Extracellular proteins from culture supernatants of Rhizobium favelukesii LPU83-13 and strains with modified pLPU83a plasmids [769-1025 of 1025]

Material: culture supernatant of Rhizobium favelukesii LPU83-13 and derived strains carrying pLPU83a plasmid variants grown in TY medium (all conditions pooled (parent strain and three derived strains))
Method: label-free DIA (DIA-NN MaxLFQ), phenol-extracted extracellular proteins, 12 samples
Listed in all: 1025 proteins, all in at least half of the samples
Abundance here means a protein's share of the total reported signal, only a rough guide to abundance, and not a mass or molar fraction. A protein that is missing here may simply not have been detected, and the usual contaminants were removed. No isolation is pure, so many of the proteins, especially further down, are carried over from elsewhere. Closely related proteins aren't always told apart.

769. hisC1 – Histidinol-phosphate aminotransferase [W6RE99]: 39 ppm
770. fadJ – 3-hydroxyacyl-CoA dehydrogenase [W6R501]: 39 ppm, seen in 11 of 12
771. LPU83_pLPU83d_0250 – ABC-type sugar transport system, periplasmic component [W6S5U4]: 39 ppm
772. LPU83_0109 – Putative conserved protein [W6R5W2]: 39 ppm, seen in 10 of 12
773. LPU83_2585 – Glycerophosphodiester phosphodiesterase 1 [W6RBL4]: 39 ppm, seen in 11 of 12
774. murB – UDP-N-acetylenolpyruvoylglucosamine reductase [W6RC09]: 39 ppm
775. LPU83_3337 – Translation initiation factor IF-2 [W6RCK0]: 39 ppm, seen in 11 of 12
776. gpmA – 2,3-bisphosphoglycerate-dependent phosphoglycerate mutase [W6R6E5]: 39 ppm
777. LPU83_0552 – Alpha/beta hydrolase fold [W6R5K1]: 38 ppm, seen in 11 of 12
778. tolR – Biopolymer transport protein exbD [W6RFH4]: 38 ppm
779. sufD – UPF0051 protein [W6RCH8]: 38 ppm
780. LPU83_1932 – Putative conserved protein [W6RFX9]: 38 ppm
781. LPU83_4062 – Putative CarD family transcriptional regulator [W6REH8]: 38 ppm
782. LPU83_2663 – Lipoprotein [W6RDC4]: 38 ppm
783. LPU83_1278 – 3-oxoacyl-acyl-carrier-protein synthase [W6R6T0]: 38 ppm, seen in 11 of 12
784. LPU83_1368 – N-acetylmuramoyl-L-alanine amidase sle1 [W6RRL5]: 38 ppm
785. LPU83_pLPU83d_1225 – ABC-type dipeptide transport system, periplasmic component [W6RR10]: 38 ppm
786. LPU83_pLPU83c_0642 – Periplasmic protein [W6RK14]: 38 ppm, seen in 8 of 12
787. ureE – Urease accessory protein UreE [W6RX33]: 38 ppm
788. LPU83_0686 – Carboxymuconolactone decarboxylase-like domain-containing protein [W6RPU8]: 38 ppm, seen in 11 of 12
789. rbsB1 – Simple sugar transport system substrate-binding protein [W6S2W4]: 38 ppm, seen in 11 of 12
790. fabZ – 3-hydroxyacyl-[acyl-carrier-protein] dehydratase FabZ [W6RVA6]: 38 ppm, seen in 9 of 12
791. LPU83_1236 – DUF5330 domain-containing protein [W6R930]: 38 ppm
792. LPU83_1075 – Putative processing protease protein [W6RQR7]: 37 ppm
793. hupT1 – DNA-binding protein HU-beta [W6S480]: 37 ppm
794. LPU83_1990 – Putative conserved protein [W6R8Q1]: 37 ppm, seen in 9 of 12
795. LPU83_pLPU83d_0120 – Metal-dependent hydrolase, beta-lactamase superfamily I [W6S5H9]: 37 ppm, seen in 10 of 12
796. LPU83_2133 – Alcohol dehydrogenase zinc-binding domain protein [W6RBV2]: 36 ppm
797. LPU83_0119 – NAD(+) diphosphatase [W6R5X0]: 36 ppm, seen in 6 of 12
798. ctaG – Cytochrome c oxidase assembly protein CtaG [W6R8L9]: 36 ppm
799. dlhH – Carboxymethylenebutenolidase [W6RD29]: 36 ppm
800. rpmC – 50S ribosomal protein L29 [W6R8L6]: 36 ppm, seen in 10 of 12
801. acdS – 1-aminocyclopropane-1-carboxylate deaminase [W6S1R2]: 36 ppm, seen in 11 of 12
802. LPU83_pLPU83d_1724 – IclR family transcriptional regulator [W6RQV4]: 36 ppm, seen in 11 of 12
803. LPU83_1107 – (S)-ureidoglycine aminohydrolase [W6RQU7]: 36 ppm
804. LPU83_1277 – Multidrug resistance protein mdtA Multidrug transporter mdtA [W6RRE6]: 36 ppm
805. LPU83_4170 – Putative membrane dipeptidase protein [W6RG18]: 36 ppm
806. LPU83_pLPU83d_0147 – Putative oxidoreductase, aryl-alcohol dehydrogenase like protein [W6RRT9]: 35 ppm, seen in 10 of 12
807. aroE – Shikimate dehydrogenase (NADP(+)) [W6R3Z2]: 35 ppm
808. LPU83_0209 – Putative leucine aminopeptidase protein [W6RAZ1]: 35 ppm, seen in 9 of 12
809. cysS – Cysteine--tRNA ligase [W6R9J4]: 35 ppm
810. acpP – Acyl carrier protein [W6REH7]: 35 ppm, seen in 11 of 12
811. LPU83_pLPU83d_0809 – Alpha/beta hydrolase fold-3 domain protein [W6RN36]: 35 ppm, seen in 11 of 12
812. amn – AMP nucleosidase [W6R6U5]: 35 ppm
813. deoC – deoxyribose-phosphate aldolase [W6RNS3]: 35 ppm
814. LPU83_pLPU83d_1086 – Methyltransferase FkbM domain-containing protein [W6S8L9]: 34 ppm, seen in 8 of 12
815. ilvD – Dihydroxy-acid dehydratase [W6RA79]: 34 ppm, seen in 10 of 12
816. rfbF – Putative glucose-1-phosphate cytidylyltransferase protein [W6R476]: 34 ppm, seen in 9 of 12
817. serS – Serine--tRNA ligase [W6RB36]: 33 ppm
818. metF – Methylenetetrahydrofolate reductase [W6RC37]: 33 ppm, seen in 11 of 12
819. speB – Agmatinase [W6RIQ8]: 32 ppm
820. LPU83_2791 – Mannose-6-phosphate isomerase [W6RI67]: 32 ppm, seen in 11 of 12
821. pdxH – Pyridoxine/pyridoxamine 5'-phosphate oxidase [W6R705]: 32 ppm
822. proA – Gamma-glutamyl phosphate reductase [W6RHA8]: 32 ppm, seen in 8 of 12
823. LPU83_pLPU83d_0283 – Putative acetyl-CoA acetyltransferase, cytosolic 2 [W6RLG2]: 32 ppm, seen in 11 of 12
824. topA – DNA topoisomerase 1 [W6RSU7]: 32 ppm
825. LPU83_2536 – Uroporphyrin-III C-methyltransferase [G3GMT7]: 32 ppm
826. afuA – ABC transporter substrate-binding protein [W6RAK4]: 32 ppm
827. sgcQ – Putative sgc region protein SgcQ [W6RSI4]: 32 ppm, seen in 8 of 12
828. LPU83_2845 – DUF427 domain-containing protein [W6RW70]: 32 ppm
829. LPU83_3776 – Putative lipoprotein [W6REY6]: 31 ppm, seen in 8 of 12
830. ilvA3 – Threonine dehydratase [W6RCZ6]: 31 ppm, seen in 8 of 12
831. gcvT3 – aminomethyltransferase [W6RCI6]: 31 ppm, seen in 7 of 12
832. LPU83_0937 – Glutathione S-transferase [W6RD59]: 31 ppm
833. hutU – Urocanate hydratase [W6RRA3]: 31 ppm
834. LPU83_pLPU83d_0515 – ThiJ/PfpI domain-containing protein [W6S6N8]: 31 ppm
835. gatA – Glutamyl-tRNA(Gln) amidotransferase subunit A [W6RFI8]: 30 ppm
836. LPU83_pLPU83d_1282 – ABC-type sugar transport system, periplasmic component [W6RNI1]: 30 ppm
837. ilvA1 – L-threonine dehydratase [W6RFP1]: 30 ppm
838. gshB – Glutathione synthetase [W6R543]: 30 ppm, seen in 9 of 12
839. purF – Amidophosphoribosyltransferase [W6REG2]: 30 ppm, seen in 9 of 12
840. kdgK – 2-dehydro-3-deoxygluconokinase [W6RWJ3]: 29 ppm, seen in 8 of 12
841. rpmB – 50S ribosomal protein L28 [W6RF64]: 29 ppm
842. phhB – Putative pterin-4-alpha-carbinolamine dehydratase [W6RGW3]: 29 ppm, seen in 8 of 12
843. ssuA3 – Putative aliphatic sulfonates-binding protein [W6RI38]: 29 ppm
844. psuG – Pseudouridine-5'-phosphate glycosidase [W6RGU9]: 29 ppm
845. ihfB – Integration host factor subunit beta [W6RBU6]: 29 ppm, seen in 11 of 12
846. LPU83_2685 – Stringent starvation protein B [W6RAN7]: 29 ppm
847. LPU83_pLPU83d_1906 – Fumarylacetoacetate (FAA) hydrolase family protein [W6SAW4]: 29 ppm, seen in 10 of 12
848. sdhA – Succinate dehydrogenase flavoprotein subunit [W6RGS9]: 29 ppm, seen in 10 of 12
849. fumB – Fumarate hydratase class I [W6RC70]: 29 ppm
850. murA – UDP-N-acetylglucosamine 1-carboxyvinyltransferase [W6RQ06]: 28 ppm, seen in 8 of 12
851. LPU83_2774 – N-formylglutamate amidohydrolase [W6RW16]: 28 ppm, seen in 9 of 12
852. LPU83_pLPU83d_0057 – Putative D-xylulose reductase [W6RRK6]: 28 ppm, seen in 7 of 12
853. LPU83_2036 – Putative conserved protein [W6RG61]: 28 ppm, seen in 10 of 12
854. LPU83_2148 – Putative conserved protein [W6RBX4]: 28 ppm
855. LPU83_3031 – Secreted protein [W6RBN6]: 28 ppm, seen in 10 of 12
856. rnd1 – RNAse D protein [W6RNK6]: 28 ppm, seen in 11 of 12
857. LPU83_0712 – Uncharacterized protein [W6R508]: 28 ppm, seen in 10 of 12
858. argC – N-acetyl-gamma-glutamyl-phosphate reductase [W6R7M1]: 27 ppm
859. pyrB – Aspartate carbamoyltransferase [W6RF90]: 27 ppm, seen in 11 of 12
860. LPU83_1677 – Putative conserved protein [W6R7S4]: 27 ppm
861. mltB1 – Putative transglycosylase protein [W6R5X7]: 27 ppm, seen in 9 of 12
862. LPU83_4042 – aldehyde dehydrogenase (NAD(+)) [W6REG0]: 27 ppm
863. LPU83_1973 – NADH-ubiquinone oxidoreductase protein [W6RTJ1]: 27 ppm, seen in 7 of 12
864. exoR – Sel1 domain protein repeat-containing protein [W6RFS9]: 27 ppm
865. petR – Transcriptional regulatory protein walR [W6RID7]: 27 ppm
866. LPU83_3823 – Putative conserved protein [W6RGK0]: 27 ppm
867. LPU83_pLPU83c_0156 – MEKHLA domain-containing protein [W6RPE0]: 26 ppm, seen in 11 of 12
868. hrcA – Heat-inducible transcription repressor HrcA [W6R6W4]: 26 ppm, seen in 11 of 12
869. LPU83_3046 – Chitooligosaccharide deacetylase [W6RBP9]: 26 ppm, seen in 9 of 12
870. LPU83_2614 – DUF992 domain-containing protein [W6RAI0]: 26 ppm
871. LPU83_3793 – Aldo/keto reductase [W6RYW1]: 26 ppm
872. LPU83_2217 – Glutathione S-transferase [W6RAD6]: 26 ppm, seen in 10 of 12
873. nifUch1 – Nitrogen fixation protein [W6RBS6]: 26 ppm
874. aidB – Acyl-CoA dehydrogenase protein [W6R8W5]: 26 ppm, seen in 10 of 12
875. scu – 3-hydroxyacyl-CoA dehydrogenase type-2 [W6RN67]: 26 ppm, seen in 6 of 12
876. truB – tRNA pseudouridine synthase B [W6RAT2]: 26 ppm, seen in 9 of 12
877. LPU83_2027 – FkbM family methyltransferase [W6R9T6]: 26 ppm
878. ntrC – DNA-binding transcriptional regulator NtrC [W6RAB0]: 26 ppm, seen in 10 of 12
879. htpG – Chaperone protein HtpG [W6RTD8]: 25 ppm, seen in 9 of 12
880. ugpB – sn-glycerol 3-phosphate ABC transporter substrate-binding protein [W6RBJ7]: 25 ppm
881. atpC – ATP synthase epsilon chain [W6RFA8]: 25 ppm, seen in 6 of 12
882. LPU83_1101 – Lipoprotein [W6RQU2]: 25 ppm, seen in 9 of 12
883. hisB – Imidazoleglycerol-phosphate dehydratase [W6R311]: 25 ppm, seen in 10 of 12
884. lysS – Lysine--tRNA ligase [W6RG69]: 25 ppm
885. alr – Alanine racemase [W6R719]: 25 ppm
886. glnII – Glutamine synthetase [W6RRS3]: 24 ppm, seen in 10 of 12
887. ohr3 – Organic hydroperoxide resistance protein [W6RF81]: 24 ppm, seen in 11 of 12
888. LPU83_3729 – Gluconolactonase [W6RDL3]: 24 ppm, seen in 11 of 12
889. LPU83_2294 – Inositol monophosphatase [W6RUI8]: 24 ppm, seen in 8 of 12
890. LPU83_3672 – Putative HTH-type transcriptional regulator yvkB [W6RG54]: 24 ppm
891. LPU83_0952 – Inositol monophosphatase [W6RD74]: 24 ppm, seen in 10 of 12
892. hslV – ATP-dependent protease subunit HslV [W6RAP6]: 24 ppm, seen in 7 of 12
893. LPU83_0299 – Putative succinyl-diaminopimelate desuccinylase protein [W6R3V8]: 24 ppm
894. uxuA – Mannonate dehydratase [W6RQG6]: 23 ppm, seen in 11 of 12
895. LPU83_pLPU83d_0869 – VWFA domain-containing protein [W6RNB5]: 23 ppm
896. msrB1 – Peptide methionine sulfoxide reductase MsrB [W6R922]: 23 ppm, seen in 9 of 12
897. acrA – Multidrug resistance protein mdtE [W6RJG7]: 23 ppm, seen in 10 of 12
898. hslO – 33 kDa chaperonin Heat shock protein 33 homolog [W6RPR4]: 23 ppm, seen in 8 of 12
899. LPU83_pLPU83d_0842 – Putative oxidoreductase SSP1627 [W6RM60]: 23 ppm
900. LPU83_pLPU83d_1482 – Putative transcriptional regulator [W6RP38]: 22 ppm, seen in 6 of 12
901. LPU83_pLPU83c_0135 – Sulfonate/nitrate/taurine transport system substrate-binding protein [W6RHN1]: 22 ppm, seen in 9 of 12
902. tolQ – Tol-Pal system protein TolQ [W6RXT6]: 22 ppm, seen in 8 of 12
903. bcp – Thioredoxin peroxidase [W6RUM2]: 22 ppm, seen in 8 of 12
904. nrdF – Ribonucleoside-diphosphate reductase subunit beta [W6RGJ1]: 22 ppm, seen in 7 of 12
905. LPU83_1154 – Leucine-binding protein domain-containing protein [W6RDQ6]: 22 ppm, seen in 8 of 12
906. iolB – 5-deoxy-glucuronate isomerase [W6REA9]: 22 ppm
907. pdhA – Pyruvate dehydrogenase E1 component subunit alpha [W6RBJ4]: 22 ppm
908. yajC – Sec translocon accessory complex subunit YajC [W6RB42]: 21 ppm, seen in 8 of 12
909. traH – Conjugal transfer protein TraH [V5RFU0]: 21 ppm, seen in 9 of 12
910. pdxJ – Pyridoxine 5'-phosphate synthase [W6RAL9]: 21 ppm, seen in 8 of 12
911. def1 – Peptide deformylase [W6R712]: 21 ppm
912. LPU83_3439 – Metallophosphoesterase [W6RJM5]: 21 ppm
913. lasT – tRNA (cytidine/uridine-2'-O-)-methyltransferase TrmJ [W6RAU9]: 21 ppm, seen in 9 of 12
914. LPU83_4113 – Putative conserved protein [W6RLC8]: 21 ppm, seen in 11 of 12
915. LPU83_pLPU83d_0487 – Cytochrome c domain-containing protein [W6RSU8]: 21 ppm, seen in 10 of 12
916. LPU83_pLPU83d_1624 – Lectin-like protein BA14k [W6RQK9]: 21 ppm
917. ppdK – Pyruvate, phosphate dikinase [W6R758]: 21 ppm, seen in 6 of 12
918. LPU83_3841 – Putative conserved protein [W6RKT1]: 21 ppm, seen in 8 of 12
919. tlpA – Thiol:disulfide interchange protein [W6RYY1]: 21 ppm, seen in 11 of 12
920. LPU83_0571 – Altronate hydrolase [W6RC33]: 20 ppm
921. LPU83_2659 – NmrA-like domain-containing protein [W6RVK4]: 20 ppm, seen in 8 of 12
922. ada3 – Lipolytic protein G-D-S-L family [W6RV92]: 20 ppm, seen in 6 of 12
923. moaB – Molybdenum cofactor biosynthesis protein B [W6R6T8]: 20 ppm, seen in 8 of 12
924. LPU83_pLPU83d_1562 – 2,4-dihydroxyhept-2-ene-1,7-dioic acid aldolase [W6RPH1]: 20 ppm, seen in 8 of 12
925. mocB1 – Simple sugar transport system substrate-binding protein [W6RHM0]: 20 ppm
926. LPU83_2915 – Protein midA homolog, mitochondrial [W6RWB9]: 19 ppm, seen in 9 of 12
927. LPU83_1087 – SnoaL-like domain-containing protein [W6RDK2]: 19 ppm, seen in 8 of 12
928. LPU83_pLPU83d_1668 – Xaa-Pro dipeptidyl-peptidase-like domain-containing protein [W6RWR5]: 19 ppm, seen in 10 of 12
929. LPU83_2198 – AsnC family transcriptional regulator [W6RC29]: 19 ppm, seen in 7 of 12
930. LPU83_pLPU83b_0462 – CSD domain-containing protein [W6RGZ6]: 19 ppm, seen in 11 of 12
931. LPU83_2973 – Periplasmic ligand-binding sensor protein [W6RCN6]: 19 ppm, seen in 9 of 12
932. LPU83_pLPU83d_1763 – Solute-binding component of ABC transporter [W6RWZ6]: 18 ppm
933. prfB – Peptide chain release factor 2 [W6RES5]: 18 ppm, seen in 8 of 12
934. sseA – 3-mercaptopyruvate sulfurtransferase [W6R8D0]: 18 ppm, seen in 9 of 12
935. uxuB – D-mannonate oxidoreductase protein [W6RAV5]: 18 ppm
936. LPU83_1476 – Ubiquinol-cytochrome c reductase complex chaperone CBP3 homolog Basic FGF-repressed Zic-binding protein [W6R8B0]: 18 ppm, seen in 8 of 12
937. fliL – Flagellar protein FliL [W6R7Z2]: 18 ppm, seen in 11 of 12
938. ialA – RNA pyrophosphohydrolase [W6RFW2]: 18 ppm
939. murC – UDP-N-acetylmuramate--L-alanine ligase [W6RDJ6]: 17 ppm, seen in 8 of 12
940. LPU83_0510 – AMP nucleosidase [W6RBW7]: 17 ppm, seen in 7 of 12
941. tyrC – Cyclohexadienyl dehydrogenase [W6RDY2]: 17 ppm, seen in 9 of 12
942. LPU83_1320 – Ferredoxin-NAD+ reductase [W6R7W5]: 17 ppm, seen in 6 of 12
943. LPU83_3632 – Vegetative incompatibility protein HET-E-1 [W6RG10]: 17 ppm, seen in 7 of 12
944. betC – Choline sulfatase protein [W6R6R7]: 17 ppm, seen in 10 of 12
945. LPU83_pLPU83d_1743 – Uncharacterized protein [W6RWY2]: 17 ppm
946. cobN – Cobalamin biosynthesis protein [W6R925]: 16 ppm, seen in 6 of 12
947. fpr – ferredoxin--NADP(+) reductase [W6RCR1]: 16 ppm, seen in 8 of 12
948. dld – D-lactate dehydrogenase (Cytochrome) [W6RAN9]: 16 ppm, seen in 8 of 12
949. LPU83_0926 – Aldo-keto reductase family 1 member C1 homolog [W6R5Q4]: 16 ppm, seen in 10 of 12
950. glcB – Malate synthase G [W6RAP9]: 16 ppm, seen in 10 of 12
951. fabG5 – Short chain dehydrogenase [W6RRS9]: 16 ppm, seen in 7 of 12
952. LPU83_0138 – Putative hydrolase protein [W6R4D4]: 16 ppm, seen in 8 of 12
953. mcpV – Robable methyl-accepting chemotaxis protein [W6R5E8]: 16 ppm, seen in 7 of 12
954. LPU83_3914 – Putative conserved protein [W6RGS2]: 16 ppm
955. ptsN – Protein-N(Pi)-phosphohistidine-sugarphosphotransferase [W6R707]: 15 ppm, seen in 8 of 12
956. proC – Pyrroline-5-carboxylate reductase [W6RBB9]: 15 ppm, seen in 6 of 12
957. frk – Fructokinase [W6RC12]: 15 ppm, seen in 6 of 12
958. purC3 – Phosphoribosylaminoimidazole-succinocarboxamide synthase [W6RXN7]: 15 ppm, seen in 7 of 12
959. rpmI – 50S ribosomal protein L35 [W6R6I8]: 15 ppm, seen in 9 of 12
960. flgI – Flagellar P-ring protein [W6R5D3]: 15 ppm
961. LPU83_0998 – Secreted protein [W6R6V5]: 14 ppm, seen in 7 of 12
962. amaB3 – N-carbamoyl-L-amino-acid hydrolase [W6RD76]: 14 ppm
963. LPU83_3520 – UPF0335 protein LPU83_3520 [W6RE75]: 14 ppm, seen in 8 of 12
964. LPU83_pLPU83d_0896 – TNase-like domain-containing protein [W6S7U8]: 14 ppm
965. LPU83_1159 – DNA translocase ftsK [W6RDQ9]: 14 ppm, seen in 6 of 12
966. pheB – Metapyrocatechase MPC [W6R7V4]: 14 ppm, seen in 11 of 12
967. LPU83_1911 – 6-aminohexanoate-dimer hydrolase [W6R8J7]: 13 ppm, seen in 11 of 12
968. apaG – Protein ApaG [W6R4T2]: 13 ppm, seen in 10 of 12
969. LPU83_2808 – Golgi apparatus protein 1 Golgi sialoglycoprotein MG-160 [W6RCA4]: 13 ppm
970. pheS – Phenylalanine--tRNA ligase alpha subunit [W6R3X0]: 13 ppm, seen in 7 of 12
971. vllY – Hemolysin VllY [W6RJV0]: 13 ppm, seen in 6 of 12
972. LPU83_pLPU83c_0237 – Oligopeptide-binding protein appA [W6RIV7]: 13 ppm, seen in 10 of 12
973. LPU83_0069 – Putative transcriptional regulator protein [W6R5S4]: 12 ppm, seen in 7 of 12
974. hisG – ATP phosphoribosyltransferase [W6RQE5]: 12 ppm, seen in 7 of 12
975. cpo5 – Non-heme chloroperoxidase [W6RQX2]: 12 ppm, seen in 11 of 12
976. hisF – Imidazole glycerol phosphate synthase subunit HisF [W6RAP2]: 12 ppm, seen in 10 of 12
977. rosR – Transcriptional regulatory protein rosR Nodulation competitiveness determinant [W6RDZ8]: 12 ppm, seen in 8 of 12
978. LPU83_1374 – Glutathione-dependent formaldehyde-activating enzyme [W6R711]: 12 ppm, seen in 7 of 12
979. LPU83_pLPU83d_0462 – ABC-type dipeptide transport system, periplasmic component [W6RSR8]: 12 ppm, seen in 10 of 12
980. LPU83_3423 – Putative adhesin A1I_01215 [W6RCR2]: 11 ppm
981. aspB5 – Aminotransferase class I/classII domain-containing protein [W6RW51]: 11 ppm, seen in 8 of 12
982. LPU83_1245 – Activator of Hsp90 ATPase homologue 1-like C-terminal domain-containing protein [W6R7N1]: 11 ppm, seen in 10 of 12
983. LPU83_pLPU83c_0218 – SnoaL-like polyketide cyclase [W6RKD1]: 11 ppm, seen in 6 of 12
984. LPU83_pLPU83b_0147 – Uncharacterized protein [W6RMH5]: 11 ppm, seen in 10 of 12
985. rpsU5 – 30S ribosomal protein S21 [W6RY85]: 11 ppm, seen in 7 of 12
986. LPU83_pLPU83d_1038 – DUF3618 domain-containing protein [W6RUP9]: 10 ppm, seen in 6 of 12
987. tesB – Acyl-CoA thioesterase II [W6RED1]: 10 ppm, seen in 8 of 12
988. LPU83_0013 – Putative oxidoreductase protein [W6R405]: 10 ppm, seen in 6 of 12
989. ade1 – Adenine deaminase [W6RIJ2]: 10 ppm, seen in 8 of 12
990. sufA – Putative iron-sulfur cluster insertion protein erpA [W6RH02]: 9.9 ppm, seen in 7 of 12
991. leuD – 3-isopropylmalate dehydratase small subunit [W6REN1]: 9.9 ppm, seen in 6 of 12
992. cysE – Serine acetyltransferase [W6RBM2]: 9.8 ppm, seen in 6 of 12
993. motB1 – OmpA-like domain-containing protein [W6RQ69]: 9.6 ppm
994. dac – serine-type D-Ala-D-Ala carboxypeptidase [W6RBC7]: 9.6 ppm, seen in 7 of 12
995. LPU83_0942 – Pyridoxal phosphate phosphatase PLP phosphatase [W6RD62]: 9.5 ppm, seen in 7 of 12
996. map2 – Methionine aminopeptidase [W6RBL8]: 9.2 ppm, seen in 9 of 12
997. LPU83_pLPU83b_0470 – Acetyltransferase [W6RNN5]: 9 ppm, seen in 9 of 12
998. leuS – Leucine--tRNA ligase [W6RZZ4]: 9 ppm, seen in 6 of 12
999. pitX – Putative pit accessory protein [W6RIT2]: 9 ppm, seen in 7 of 12
1000. phbB – Acetoacetyl-CoA reductase [W6REJ9]: 8.5 ppm, seen in 6 of 12
1001. LPU83_3453 – Flavin dependant oxidoreductase [W6RCU2]: 8.5 ppm, seen in 9 of 12
1002. LPU83_1216 – VOC domain-containing protein [W6R910]: 7.8 ppm, seen in 8 of 12
1003. LPU83_pLPU83d_0255 – ScyD/ScyE family protein [W6S5U9]: 7.7 ppm
1004. LPU83_pLPU83b_0310 – REase AHJR-like domain-containing protein [W6RMZ8]: 7.7 ppm, seen in 8 of 12
1005. ccmE – Cytochrome c-type biogenesis protein CcmE [W6R993]: 7.4 ppm, seen in 9 of 12
1006. LPU83_3194 – Lysozyme inhibitor LprI N-terminal domain-containing protein [W6RDB1]: 7.1 ppm, seen in 7 of 12
1007. dapB1 – 4-hydroxy-tetrahydrodipicolinate reductase [W6R4T3]: 6.4 ppm, seen in 8 of 12
1008. LPU83_pLPU83c_0286 – Secreted protein [W6RPS3]: 6 ppm, seen in 11 of 12
1009. pccB – Propionyl-CoA carboxylase beta chain [W6R9V6]: 5.9 ppm, seen in 6 of 12
1010. LPU83_1477 – Metal-binding protein [W6R9U6]: 5.6 ppm, seen in 7 of 12
1011. LPU83_pLPU83d_0389 – Activator of Hsp90 ATPase homologue 1-like C-terminal domain-containing protein [W6RNH4]: 5.6 ppm, seen in 6 of 12
1012. hisH – Imidazole glycerol phosphate synthase subunit HisH [W6R5Q1]: 5.3 ppm, seen in 6 of 12
1013. LPU83_1645 – Putative conserved protein [W6RF46]: 5.3 ppm, seen in 9 of 12
1014. stcD – Putative N-methylproline demethylase [W6RNJ8]: 5 ppm, seen in 7 of 12
1015. LPU83_pLPU83c_0227 – Putative ABC transporter peptide-binding protein BRA0409 [W6RIU7]: 4.9 ppm, seen in 7 of 12
1016. LPU83_0383 – Putative conserved protein [W6RP33]: 4.4 ppm, seen in 7 of 12
1017. LPU83_0585 – Putative conserved protein [W6S8L5]: 4.4 ppm, seen in 10 of 12
1018. LPU83_pLPU83d_1868 – N-formylglutamate amidohydrolase [W6RXB1]: 4.3 ppm, seen in 6 of 12
1019. rpmF – 50S ribosomal protein L32 [W6RZL7]: 4.2 ppm, seen in 8 of 12
1020. maf3 – dTTP/UTP pyrophosphatase [W6R579]: 4.2 ppm, seen in 7 of 12
1021. LPU83_1957 – Putative conserved protein [W6RTI1]: 3.8 ppm, seen in 6 of 12
1022. LPU83_0702 – Secreted Zn-dependent protease [W6R4Z4]: 3.3 ppm, seen in 9 of 12
1023. LPU83_pLPU83c_0301 – NapD-like protein [W6RPT9]: 3.2 ppm, seen in 9 of 12
1024. xdhA – Xanthine dehydrogenase small subunit [W6RWM3]: 2.3 ppm, seen in 6 of 12
1025. LPU83_pLPU83d_1716 – Cupin 2 conserved barrel domain protein [W6SAB6]: 1.8 ppm, seen in 6 of 12